## Pseudomonas aeruginosa PA14_56990 Chromosome partitioning protein ParB [A0A0H2ZFJ4]

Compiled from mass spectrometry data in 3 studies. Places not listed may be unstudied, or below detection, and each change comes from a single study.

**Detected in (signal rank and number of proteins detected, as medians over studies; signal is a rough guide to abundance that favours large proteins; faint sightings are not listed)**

pellicle biofilm; no. 390 of 1800 (1 study)

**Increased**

Pseudomonas aeruginosa PA14 liquid cultures | 6 h vs 1 h of growth | 9.8-fold (n=4)
Pseudomonas aeruginosa PA14 liquid cultures | 10 h vs 1 h of growth | 4.1-fold (n=4)

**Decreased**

Pseudomonas aeruginosa UCBPP-PA14 cells in MOPS minimal medium | 24 h carbon starvation (after nitrogen starvation) vs 48 h nitrogen starvation | 1.7-fold (n=4)
Pseudomonas aeruginosa UCBPP-PA14 cells in MOPS minimal medium | nutrient-replete growth vs 48 h nitrogen starvation | 3.7-fold (n=4)